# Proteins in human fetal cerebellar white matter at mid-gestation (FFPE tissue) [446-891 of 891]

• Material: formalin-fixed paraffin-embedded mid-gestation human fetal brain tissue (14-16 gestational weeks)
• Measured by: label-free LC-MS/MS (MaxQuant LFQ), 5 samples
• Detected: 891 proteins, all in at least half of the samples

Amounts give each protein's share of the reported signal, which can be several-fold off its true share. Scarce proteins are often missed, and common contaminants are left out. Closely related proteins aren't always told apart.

446. MYO5A [Q9Y4I1]; 140 ppm
447. SRM [P19623]; 140 ppm
448. CRK [P46108]; 140 ppm
449. ISYNA1 [Q9NPH2]; 140 ppm
450. RPL7A [P62424]; 140 ppm
451. VPS35 [Q96QK1]; 140 ppm
452. PGRMC2 [O15173]; 140 ppm
453. VDAC2 [P45880]; 140 ppm
454. RAB3A [P20336]; 140 ppm, detected in 4 of 5
455. PSMB4 [P28070]; 140 ppm
456. ILF3 [Q12906]; 140 ppm
457. TRA2A [Q13595]; 140 ppm, detected in 4 of 5
458. CS [O75390]; 140 ppm
459. XRCC5 [P13010]; 140 ppm
460. KIF5B [P33176]; 140 ppm
461. PPP1CB [P62140]; 140 ppm
462. PRKAR2A [P13861]; 140 ppm, detected in 4 of 5
463. SRSF9 [Q13242]; 140 ppm
464. RUFY3 [Q7L099]; 130 ppm
465. EIF2S3B/EIF2S3 [Q2VIR3]; 130 ppm
466. SSRP1 [Q08945]; 130 ppm
467. OTUB1 [Q96FW1]; 130 ppm
468. PSMA1 [P25786]; 130 ppm
469. LGALS1 [P09382]; 130 ppm, detected in 4 of 5
470. SH3BGRL [O75368]; 130 ppm
471. TOP2B [Q02880]; 130 ppm, detected in 4 of 5
472. UFM1 [P61960]; 130 ppm, detected in 4 of 5
473. PPP3CA [Q08209]; 130 ppm
474. MAPRE1 [Q15691]; 130 ppm, detected in 4 of 5
475. NHERF1 [O14745]; 130 ppm, detected in 4 of 5
476. ERP44 [Q9BS26]; 130 ppm
477. ATP6V1G2 [O95670]; 130 ppm, detected in 4 of 5
478. VARS1 [P26640]; 130 ppm, detected in 4 of 5
479. PSMB3 [P49720]; 130 ppm
480. MYG1 [Q9HB07]; 130 ppm, detected in 4 of 5
481. TRIM2 [Q9C040]; 130 ppm, detected in 4 of 5
482. KBTBD11 [O94819]; 130 ppm
483. CYB5R3 [P00387]; 130 ppm
484. A2M [P01023]; 130 ppm
485. MACF1 [Q9UPN3]; 120 ppm
486. MYL12A/MYL12B [P19105]; 120 ppm
487. ACTR3 [P61158]; 120 ppm
488. PFKP [Q01813]; 120 ppm, detected in 4 of 5
489. NONO [Q15233]; 120 ppm, detected in 4 of 5
490. YWHAB [P31946]; 120 ppm
491. UBQLN4/UBQLN1 [Q9NRR5]; 120 ppm
492. DCTN3 [O75935]; 120 ppm, detected in 4 of 5
493. SNAP25 [P60880]; 120 ppm
494. ANP32A [P39687]; 120 ppm
495. PTBP2 [Q9UKA9]; 120 ppm
496. SRRM2 [Q9UQ35]; 120 ppm
497. RPS26/RPS26P11 [P62854]; 120 ppm, detected in 3 of 5
498. FTH1 [P02794]; 120 ppm
499. GART [P22102]; 120 ppm, detected in 4 of 5
500. UBXN1 [Q04323]; 120 ppm
501. IGSF8 [Q969P0]; 120 ppm
502. ATP6V0A1 [Q93050]; 120 ppm
503. APOA1 [P02647]; 120 ppm
504. CTBP1 [Q13363]; 120 ppm
505. GNAI2 [P04899]; 120 ppm
506. HSD17B4 [P51659]; 120 ppm
507. PTPRS [Q13332]; 110 ppm, detected in 4 of 5
508. IDH2 [P48735]; 110 ppm, detected in 4 of 5
509. PGM2L1 [Q6PCE3]; 110 ppm
510. PA2G4 [Q9UQ80]; 110 ppm, detected in 4 of 5
511. RTCB [Q9Y3I0]; 110 ppm
512. DCC [P43146]; 110 ppm, detected in 3 of 5
513. NDRG2 [Q9UN36]; 110 ppm
514. DCTN2 [Q13561]; 110 ppm, detected in 4 of 5
515. CSNK2A1/CSNK2A3 [P68400]; 110 ppm, detected in 4 of 5
516. AMPH [P49418]; 110 ppm, detected in 3 of 5
517. MT-CO2 [P00403]; 110 ppm, detected in 4 of 5
518. CTNNB1 [P35222]; 110 ppm
519. GOT2 [P00505]; 110 ppm
520. UBE2G1 [P62253]; 110 ppm
521. MTCL3 [Q5TF21]; 110 ppm
522. ADRM1 [Q16186]; 110 ppm, detected in 4 of 5
523. NTM [Q9P121]; 110 ppm
524. NEO1 [Q92859]; 110 ppm, detected in 3 of 5
525. RNH1 [P13489]; 110 ppm, detected in 4 of 5
526. QDPR [P09417]; 110 ppm, detected in 3 of 5
527. COPG1 [Q9Y678]; 110 ppm, detected in 4 of 5
528. DDX3X/DDX3Y [O00571]; 100 ppm, detected in 4 of 5
529. PTPRZ1 [P23471]; 100 ppm
530. LSM8 [O95777]; 100 ppm
531. HMGB2 [P26583]; 100 ppm
532. HNRNPA3 [P51991]; 100 ppm, detected in 4 of 5
533. DARS1 [P14868]; 100 ppm
534. IGKC [P01834]; 100 ppm, detected in 3 of 5
535. KIF5C [O60282]; 100 ppm, detected in 4 of 5
536. NECAB2 [Q7Z6G3]; 100 ppm, detected in 4 of 5
537. CCAR2 [Q8N163]; 100 ppm
538. AASDHPPT [Q9NRN7]; 100 ppm, detected in 4 of 5
539. VCL [P18206]; 100 ppm, detected in 4 of 5
540. GRB2 [P62993]; 100 ppm
541. PDAP1 [Q13442]; 100 ppm
542. PCMT1 [P22061]; 99 ppm
543. RPS21 [P63220]; 99 ppm
544. SAFB [Q15424]; 99 ppm
545. FABP3 [P05413]; 98 ppm, detected in 4 of 5
546. HNRNPA0 [Q13151]; 98 ppm, detected in 3 of 5
547. NRCAM [Q92823]; 97 ppm
548. HCFC1 [P51610]; 96 ppm
549. RANBP1 [P43487]; 96 ppm, detected in 4 of 5
550. RPL9 [P32969]; 96 ppm
551. ACBD7 [Q8N6N7]; 95 ppm, detected in 4 of 5
552. PRKDC [P78527]; 95 ppm
553. NAP1L1 [P55209]; 95 ppm
554. MAT2B [Q9NZL9]; 95 ppm, detected in 3 of 5
555. PCP4 [P48539]; 95 ppm, detected in 3 of 5
556. COX5A [P20674]; 94 ppm
557. CLIC1 [O00299]; 94 ppm, detected in 4 of 5
558. XPNPEP1 [Q9NQW7]; 93 ppm
559. MAGOHB [Q96A72]; 93 ppm, detected in 3 of 5
560. PSMC2 [P35998]; 93 ppm
561. EIF3A [Q14152]; 92 ppm, detected in 4 of 5
562. RCC2 [Q9P258]; 92 ppm
563. ALDH7A1 [P49419]; 91 ppm, detected in 4 of 5
564. TARS1 [P26639]; 91 ppm, detected in 4 of 5
565. HDGF [P51858]; 91 ppm
566. RTN1 [Q16799]; 91 ppm
567. TXNDC17 [Q9BRA2]; 91 ppm
568. CAMK2B [Q13554]; 90 ppm
569. PSMC3 [P17980]; 90 ppm
570. SNAP91 [O60641]; 90 ppm
571. RDX [P35241]; 90 ppm, detected in 4 of 5
572. SLC25A6 [P12236]; 90 ppm, detected in 4 of 5
573. SF3B3 [Q15393]; 89 ppm
574. AARS1 [P49588]; 89 ppm
575. RPL4 [P36578]; 89 ppm
576. ETFB [P38117]; 89 ppm, detected in 4 of 5
577. ADD2 [P35612]; 88 ppm
578. COX5B [P10606]; 88 ppm, detected in 3 of 5
579. PSAT1 [Q9Y617]; 88 ppm
580. ATP5F1C [P36542]; 88 ppm
581. DDOST [P39656]; 88 ppm, detected in 4 of 5
582. LSAMP [Q13449]; 87 ppm, detected in 4 of 5
583. PPP1CC [P36873]; 87 ppm
584. PLPPR3 [Q6T4P5]; 87 ppm
585. AFDN [P55196]; 86 ppm, detected in 4 of 5
586. HUWE1 [Q7Z6Z7]; 86 ppm
587. CDC42 [P60953]; 86 ppm, detected in 4 of 5
588. PSMB2 [P49721]; 86 ppm
589. ARL3 [P36405]; 86 ppm, detected in 4 of 5
590. PDXK [O00764]; 85 ppm
591. EIF4B [P23588]; 85 ppm, detected in 4 of 5
592. RCC1 [P18754]; 84 ppm, detected in 3 of 5
593. NDUFS3 [O75489]; 84 ppm, detected in 4 of 5
594. ACTR1A [P61163]; 84 ppm, detected in 4 of 5
595. CLSTN1 [O94985]; 83 ppm
596. HSDL1 [Q3SXM5]; 83 ppm, detected in 4 of 5
597. MTHFD1 [P11586]; 83 ppm, detected in 4 of 5
598. RPL24 [P83731]; 82 ppm, detected in 3 of 5
599. PPP1R7 [Q15435]; 82 ppm, detected in 4 of 5
600. RPL14 [P50914]; 81 ppm
601. PSMA7/PSMA8 [O14818]; 81 ppm, detected in 4 of 5
602. TRMT112 [Q9UI30]; 81 ppm
603. ACAT2 [Q9BWD1]; 81 ppm
604. SERPINA3 [P01011]; 81 ppm, detected in 4 of 5
605. CDH13 [P55290]; 80 ppm, detected in 3 of 5
606. HNRNPDL [O14979]; 80 ppm, detected in 3 of 5
607. BLVRA [P53004]; 80 ppm
608. PFDN2 [Q9UHV9]; 80 ppm, detected in 3 of 5
609. ATIC [P31939]; 80 ppm, detected in 4 of 5
610. PFKM [P08237]; 79 ppm
611. GARS1 [P41250]; 79 ppm
612. SRGAP2/SRGAP2B/SRGAP2C [O75044]; 78 ppm
613. CTNNA2 [P26232]; 78 ppm
614. HSPH1 [Q92598]; 78 ppm
615. COL6A3 [P12111]; 78 ppm
616. RPS24 [P62847]; 77 ppm, detected in 3 of 5
617. VAMP2 [P63027]; 77 ppm, detected in 3 of 5
618. CLVS2/CLVS1 [Q5SYC1]; 77 ppm
619. SERBP1 [Q8NC51]; 77 ppm, detected in 4 of 5
620. PAFAH1B1 [P43034]; 77 ppm, detected in 4 of 5
621. SFXN1 [Q9H9B4]; 77 ppm, detected in 4 of 5
622. PMVK [Q15126]; 75 ppm, detected in 4 of 5
623. STX12 [Q86Y82]; 75 ppm
624. SRSF11 [Q05519]; 75 ppm, detected in 4 of 5
625. CCDC124 [Q96CT7]; 75 ppm, detected in 4 of 5
626. BCAN [Q96GW7]; 75 ppm
627. NEDD4L [Q96PU5]; 75 ppm, detected in 4 of 5
628. CPNE1 [Q99829]; 75 ppm
629. PSMD2 [Q13200]; 75 ppm
630. TP53BP1 [Q12888]; 74 ppm
631. LASP1 [Q14847]; 74 ppm, detected in 3 of 5
632. CAMK2A [Q9UQM7]; 74 ppm, detected in 4 of 5
633. GNA11/GNA14 [P29992]; 74 ppm, detected in 3 of 5
634. MAP1S [Q66K74]; 74 ppm
635. HSPA12A [O43301]; 73 ppm
636. DNAJB2 [P25686]; 72 ppm
637. RPLP2 [P05387]; 71 ppm, detected in 3 of 5
638. PCBD1 [P61457]; 71 ppm, detected in 3 of 5
639. RPL13A/RPL13AP3 [P40429]; 71 ppm
640. P4HB [P07237]; 71 ppm
641. POSTN [Q15063]; 70 ppm, detected in 3 of 5
642. TSTD1 [Q8NFU3]; 69 ppm, detected in 4 of 5
643. CNTN2 [Q02246]; 69 ppm
644. DDB1 [Q16531]; 69 ppm, detected in 4 of 5
645. IMPDH2 [P12268]; 69 ppm, detected in 4 of 5
646. CMPK1 [P30085]; 69 ppm
647. TUBB6 [Q9BUF5]; 69 ppm, detected in 3 of 5
648. IGSF21 [Q96ID5]; 68 ppm
649. VTN [P04004]; 68 ppm, detected in 4 of 5
650. SNX12 [Q9UMY4]; 68 ppm, detected in 4 of 5
651. FBL [P22087]; 67 ppm, detected in 4 of 5
652. BSG [P35613]; 67 ppm, detected in 4 of 5
653. SCARB2 [Q14108]; 67 ppm
654. PRPH [P41219]; 67 ppm, detected in 4 of 5
655. DCHS1 [Q96JQ0]; 66 ppm, detected in 4 of 5
656. MAT2A [P31153]; 66 ppm, detected in 4 of 5
657. FLNB [O75369]; 65 ppm
658. UBE2M [P61081]; 65 ppm, detected in 4 of 5
659. VGF [O15240]; 65 ppm
660. DDX5 [P17844]; 65 ppm, detected in 4 of 5
661. SERPINF1 [P36955]; 64 ppm, detected in 4 of 5
662. IDH1 [O75874]; 64 ppm
663. SND1 [Q7KZF4]; 64 ppm, detected in 4 of 5
664. HSP90AB2P [Q58FF8]; 64 ppm, detected in 3 of 5
665. MAP7D1 [Q3KQU3]; 64 ppm, detected in 4 of 5
666. SEPTIN9 [Q9UHD8]; 63 ppm, detected in 4 of 5
667. PPP2R2A [P63151]; 63 ppm, detected in 4 of 5
668. PFDN6 [O15212]; 63 ppm, detected in 4 of 5
669. TAGLN2 [P37802]; 63 ppm, detected in 4 of 5
670. SIRT2 [Q8IXJ6]; 62 ppm, detected in 3 of 5
671. EPN1 [Q9Y6I3]; 62 ppm, detected in 4 of 5
672. PPIB [P23284]; 62 ppm, detected in 3 of 5
673. HP [P00738]; 62 ppm, detected in 3 of 5
674. FTL [P02792]; 61 ppm, detected in 4 of 5
675. FUS [P35637]; 60 ppm
676. PSMC5 [P62195]; 60 ppm, detected in 4 of 5
677. APOA4 [P06727]; 60 ppm, detected in 3 of 5
678. COPA [P53621]; 59 ppm, detected in 4 of 5
679. PLIN3 [O60664]; 59 ppm, detected in 4 of 5
680. RPRD1B [Q9NQG5]; 59 ppm, detected in 4 of 5
681. EIF2S1 [P05198]; 59 ppm, detected in 4 of 5
682. KNG1 [P01042]; 59 ppm, detected in 3 of 5
683. UBE2K [P61086]; 59 ppm, detected in 4 of 5
684. PLXNA1 [Q9UIW2]; 59 ppm
685. SNX3 [O60493]; 59 ppm, detected in 3 of 5
686. PSMC6 [P62333]; 58 ppm
687. EIF4A3 [P38919]; 58 ppm, detected in 4 of 5
688. EIF4H [Q15056]; 58 ppm, detected in 3 of 5
689. USP10 [Q14694]; 58 ppm, detected in 4 of 5
690. VPS4A [Q9UN37]; 58 ppm, detected in 4 of 5
691. DNM3 [Q9UQ16]; 58 ppm, detected in 3 of 5
692. OGA [O60502]; 58 ppm, detected in 3 of 5
693. ATP2B1 [P20020]; 58 ppm, detected in 4 of 5
694. EIF5 [P55010]; 57 ppm, detected in 3 of 5
695. LLGL1 [Q15334]; 57 ppm
696. RFTN1 [Q14699]; 56 ppm, detected in 4 of 5
697. HNRNPAB [Q99729]; 56 ppm, detected in 3 of 5
698. CHL1 [O00533]; 56 ppm, detected in 3 of 5
699. DTD1 [Q8TEA8]; 56 ppm, detected in 4 of 5
700. SSBP1 [Q04837]; 55 ppm, detected in 4 of 5
701. ERP29 [P30040]; 55 ppm, detected in 4 of 5
702. CAMSAP3 [Q9P1Y5]; 55 ppm, detected in 4 of 5
703. COL6A1 [P12109]; 55 ppm
704. GIT1 [Q9Y2X7]; 54 ppm, detected in 4 of 5
705. GRHPR [Q9UBQ7]; 54 ppm, detected in 4 of 5
706. PDCD6IP [Q8WUM4]; 54 ppm, detected in 4 of 5
707. OLA1 [Q9NTK5]; 53 ppm, detected in 3 of 5
708. IQGAP1 [P46940]; 53 ppm, detected in 3 of 5
709. SNRPA1 [P09661]; 53 ppm
710. FGA [P02671]; 53 ppm
711. HDHD2 [Q9H0R4]; 53 ppm
712. YBX1 [P67809]; 53 ppm
713. EFTUD2 [Q15029]; 53 ppm, detected in 4 of 5
714. ATP1A2 [P50993]; 53 ppm, detected in 3 of 5
715. PLD3 [Q8IV08]; 53 ppm, detected in 3 of 5
716. ARPC3 [O15145]; 53 ppm, detected in 3 of 5
717. CRIP2 [P52943]; 53 ppm, detected in 4 of 5
718. ATP6V1H [Q9UI12]; 52 ppm, detected in 3 of 5
719. RPL34 [P49207]; 52 ppm, detected in 3 of 5
720. SRC [P12931]; 52 ppm
721. DDX1 [Q92499]; 51 ppm, detected in 4 of 5
722. DCLK2 [Q8N568]; 51 ppm, detected in 4 of 5
723. HNRNPF [P52597]; 51 ppm, detected in 3 of 5
724. NIPSNAP1 [Q9BPW8]; 50 ppm, detected in 4 of 5
725. EIF3F [O00303]; 50 ppm, detected in 4 of 5
726. RAB5A [P20339]; 50 ppm, detected in 4 of 5
727. TUFM [P49411]; 50 ppm
728. BRSK1 [Q8TDC3]; 50 ppm, detected in 4 of 5
729. AP3B2 [Q13367]; 50 ppm, detected in 4 of 5
730. AGAP3 [Q96P47]; 49 ppm
731. CASK [O14936]; 49 ppm
732. NARS1 [O43776]; 49 ppm
733. VAT1L [Q9HCJ6]; 49 ppm, detected in 3 of 5
734. MAP6 [Q96JE9]; 49 ppm
735. PIP4K2A [P48426]; 48 ppm, detected in 3 of 5
736. NDRG4 [Q9ULP0]; 48 ppm, detected in 4 of 5
737. TPP1 [O14773]; 48 ppm
738. PAXX [Q9BUH6]; 48 ppm, detected in 4 of 5
739. PRPSAP2 [O60256]; 47 ppm, detected in 3 of 5
740. SFXN3 [Q9BWM7]; 47 ppm, detected in 3 of 5
741. TRAPPC3 [O43617]; 47 ppm, detected in 3 of 5
742. GMPS [P49915]; 47 ppm, detected in 4 of 5
743. ARL6IP5 [O75915]; 47 ppm, detected in 3 of 5
744. G3BP2 [Q9UN86]; 47 ppm, detected in 4 of 5
745. DPP3 [Q9NY33]; 47 ppm, detected in 4 of 5
746. SMARCA5 [O60264]; 46 ppm, detected in 4 of 5
747. PSME3 [P61289]; 46 ppm
748. AP2A2 [O94973]; 45 ppm, detected in 3 of 5
749. IGBP1 [P78318]; 45 ppm, detected in 3 of 5
750. EPHB2 [P29323]; 45 ppm, detected in 4 of 5
751. CPSF7 [Q8N684]; 45 ppm, detected in 4 of 5
752. EFNB3 [Q15768]; 45 ppm, detected in 4 of 5
753. EDF1 [O60869]; 45 ppm, detected in 4 of 5
754. EMD [P50402]; 45 ppm, detected in 4 of 5
755. MECP2 [P51608]; 44 ppm, detected in 4 of 5
756. NOVA1 [P51513]; 44 ppm, detected in 4 of 5
757. EPB41L3 [Q9Y2J2]; 44 ppm
758. MCM7 [P33993]; 44 ppm, detected in 3 of 5
759. COPS4 [Q9BT78]; 44 ppm, detected in 4 of 5
760. SYNJ1 [O43426]; 44 ppm
761. UGDH [O60701]; 43 ppm, detected in 4 of 5
762. RPL27 [P61353]; 43 ppm, detected in 3 of 5
763. ABI2 [Q9NYB9]; 43 ppm, detected in 3 of 5
764. SRI [P30626]; 43 ppm, detected in 4 of 5
765. CCT7 [Q99832]; 43 ppm, detected in 3 of 5
766. ATP6V1D [Q9Y5K8]; 43 ppm
767. HIP1R [O75146]; 43 ppm, detected in 3 of 5
768. SBDS [Q9Y3A5]; 42 ppm, detected in 4 of 5
769. SEZ6L [Q9BYH1]; 42 ppm, detected in 4 of 5
770. CAP1 [Q01518]; 42 ppm, detected in 4 of 5
771. MARCKS [P29966]; 42 ppm
772. EPHA4 [P54764]; 42 ppm, detected in 3 of 5
773. YKT6 [O15498]; 41 ppm, detected in 3 of 5
774. TARDBP [Q13148]; 41 ppm
775. MCRIP1 [C9JLW8]; 41 ppm, detected in 4 of 5
776. LAP3 [P28838]; 41 ppm, detected in 4 of 5
777. SMARCC2 [Q8TAQ2]; 41 ppm, detected in 3 of 5
778. ATXN10 [Q9UBB4]; 41 ppm, detected in 4 of 5
779. COL11A2 [P13942]; 40 ppm, detected in 4 of 5
780. ACLY [P53396]; 40 ppm, detected in 4 of 5
781. SUGT1 [Q9Y2Z0]; 40 ppm, detected in 3 of 5
782. ALDH5A1 [P51649]; 40 ppm, detected in 3 of 5
783. CKAP4 [Q07065]; 40 ppm, detected in 4 of 5
784. DHX15 [O43143]; 40 ppm, detected in 3 of 5
785. LMNA [P02545]; 39 ppm
786. ATP2A2 [P16615]; 39 ppm, detected in 4 of 5
787. STX1A [Q16623]; 39 ppm, detected in 3 of 5
788. LARS1 [Q9P2J5]; 39 ppm, detected in 3 of 5
789. TNR [Q92752]; 39 ppm, detected in 4 of 5
790. CBX3 [Q13185]; 38 ppm, detected in 4 of 5
791. ARPC2 [O15144]; 38 ppm, detected in 3 of 5
792. PPFIA3 [O75145]; 38 ppm, detected in 4 of 5
793. MVD [P53602]; 37 ppm, detected in 3 of 5
794. APMAP [Q9HDC9]; 37 ppm, detected in 3 of 5
795. RO60 [P10155]; 37 ppm, detected in 3 of 5
796. RPS12 [P25398]; 37 ppm, detected in 3 of 5
797. SERPINH1 [P50454]; 37 ppm, detected in 3 of 5
798. WASF1 [Q92558]; 37 ppm, detected in 3 of 5
799. MYO18A [Q92614]; 37 ppm, detected in 4 of 5
800. GPHN [Q9NQX3]; 37 ppm
801. HYOU1 [Q9Y4L1]; 36 ppm, detected in 3 of 5
802. PAK2 [Q13177]; 36 ppm, detected in 3 of 5
803. SPTBN2 [O15020]; 36 ppm, detected in 4 of 5
804. TPPP [O94811]; 36 ppm, detected in 4 of 5
805. SF1 [Q15637]; 36 ppm, detected in 3 of 5
806. DNAJC6 [O75061]; 36 ppm, detected in 3 of 5
807. EIF3C/EIF3CL [Q99613]; 35 ppm, detected in 4 of 5
808. TWF2 [Q6IBS0]; 35 ppm, detected in 4 of 5
809. CFL2 [Q9Y281]; 35 ppm, detected in 3 of 5
810. CLTA [P09496]; 35 ppm, detected in 3 of 5
811. ATP2B2 [Q01814]; 35 ppm
812. TTC9 [Q92623]; 35 ppm, detected in 3 of 5
813. ITIH2 [P19823]; 35 ppm, detected in 4 of 5
814. HNRNPL [P14866]; 35 ppm, detected in 3 of 5
815. GUK1 [Q16774]; 35 ppm, detected in 4 of 5
816. MAP1A [P78559]; 34 ppm, detected in 4 of 5
817. CLASP2 [O75122]; 34 ppm, detected in 3 of 5
818. GET3 [O43681]; 34 ppm, detected in 3 of 5
819. NRBP1 [Q9UHY1]; 34 ppm, detected in 4 of 5
820. PPAT [Q06203]; 33 ppm, detected in 4 of 5
821. PSMC1 [P62191]; 33 ppm, detected in 3 of 5
822. SPIN1 [Q9Y657]; 33 ppm, detected in 4 of 5
823. NUMA1 [Q14980]; 33 ppm, detected in 3 of 5
824. RPL29 [P47914]; 32 ppm, detected in 3 of 5
825. GNL1 [P36915]; 32 ppm, detected in 3 of 5
826. PHYHIPL [Q96FC7]; 32 ppm
827. SMARCE1 [Q969G3]; 32 ppm, detected in 4 of 5
828. AHSA1 [O95433]; 31 ppm, detected in 3 of 5
829. PKIA [P61925]; 30 ppm, detected in 3 of 5
830. NUDT16 [Q96DE0]; 30 ppm, detected in 4 of 5
831. EIF3G [O75821]; 29 ppm, detected in 3 of 5
832. SH3GLB1 [Q9Y371]; 29 ppm, detected in 4 of 5
833. PGM1 [P36871]; 29 ppm, detected in 3 of 5
834. SNCA [P37840]; 28 ppm, detected in 3 of 5
835. ZYX [Q15942]; 28 ppm, detected in 3 of 5
836. RAB5B [P61020]; 28 ppm, detected in 3 of 5
837. NDUFA13 [Q9P0J0]; 28 ppm, detected in 3 of 5
838. C12orf57 [Q99622]; 28 ppm, detected in 3 of 5
839. G3BP1 [Q13283]; 28 ppm, detected in 3 of 5
840. UBE2O [Q9C0C9]; 28 ppm, detected in 3 of 5
841. IPO9 [Q96P70]; 28 ppm, detected in 3 of 5
842. KIF21A [Q7Z4S6]; 28 ppm, detected in 4 of 5
843. FGG [P02679]; 27 ppm, detected in 3 of 5
844. SHTN1 [A0MZ66]; 27 ppm, detected in 3 of 5
845. TKFC [Q3LXA3]; 26 ppm, detected in 3 of 5
846. SERPINB6 [P35237]; 26 ppm, detected in 3 of 5
847. ANXA1 [P04083]; 26 ppm, detected in 3 of 5
848. GAA [P10253]; 25 ppm, detected in 3 of 5
849. SLC25A12 [O75746]; 25 ppm, detected in 3 of 5
850. FN3K [Q9H479]; 25 ppm, detected in 4 of 5
851. CRTC1 [Q6UUV9]; 25 ppm, detected in 3 of 5
852. ABHD10 [Q9NUJ1]; 25 ppm, detected in 3 of 5
853. SLTM [Q9NWH9]; 24 ppm, detected in 3 of 5
854. U2AF2 [P26368]; 24 ppm, detected in 3 of 5
855. EIF1AX/EIF1AY [P47813]; 24 ppm
856. MAL2 [Q969L2]; 24 ppm, detected in 3 of 5
857. NCDN [Q9UBB6]; 23 ppm, detected in 4 of 5
858. RELCH [Q9P260]; 23 ppm, detected in 3 of 5
859. NUDT11/NUDT10 [Q96G61]; 22 ppm, detected in 3 of 5
860. SV2A [Q7L0J3]; 22 ppm, detected in 4 of 5
861. ALDH2 [P05091]; 22 ppm, detected in 3 of 5
862. PRMT5 [O14744]; 22 ppm, detected in 3 of 5
863. SEC23A [Q15436]; 22 ppm, detected in 3 of 5
864. SYNGR3 [O43761]; 21 ppm, detected in 3 of 5
865. LAMP1 [P11279]; 20 ppm, detected in 3 of 5
866. COPS8 [Q99627]; 20 ppm, detected in 3 of 5
867. NDUFB4 [O95168]; 19 ppm, detected in 3 of 5
868. MCM6 [Q14566]; 19 ppm, detected in 3 of 5
869. SELENBP1 [Q13228]; 19 ppm, detected in 3 of 5
870. MYH9 [P35579]; 19 ppm, detected in 3 of 5
871. FAM171A2 [A8MVW0]; 19 ppm, detected in 3 of 5
872. ATP6V1C1 [P21283]; 19 ppm, detected in 4 of 5
873. TJP1 [Q07157]; 19 ppm, detected in 3 of 5
874. ADD3 [Q9UEY8]; 18 ppm, detected in 3 of 5
875. CNTN5 [O94779]; 18 ppm, detected in 3 of 5
876. SGSH [P51688]; 17 ppm, detected in 3 of 5
877. PLCB1 [Q9NQ66]; 17 ppm, detected in 3 of 5
878. SNRNP200 [O75643]; 17 ppm, detected in 3 of 5
879. SIAE [Q9HAT2]; 17 ppm, detected in 3 of 5
880. SNX27 [Q96L92]; 17 ppm, detected in 3 of 5
881. CKMT1A [P12532]; 17 ppm, detected in 4 of 5
882. SYN1 [P17600]; 16 ppm
883. HSPG2 [P98160]; 16 ppm, detected in 4 of 5
884. PLG [P00747]; 15 ppm, detected in 4 of 5
885. EXOSC6 [Q5RKV6]; 13 ppm, detected in 3 of 5
886. EIF3I [Q13347]; 12 ppm, detected in 3 of 5
887. SART3 [Q15020]; 11 ppm, detected in 3 of 5
888. AGRN [O00468]; 10 ppm, detected in 3 of 5
889. GCLC [P48506]; 7.4 ppm, detected in 3 of 5
890. GLUL [P15104]; 7.2 ppm, detected in 3 of 5
891. AKAP12 [Q02952]; 6.3 ppm, detected in 3 of 5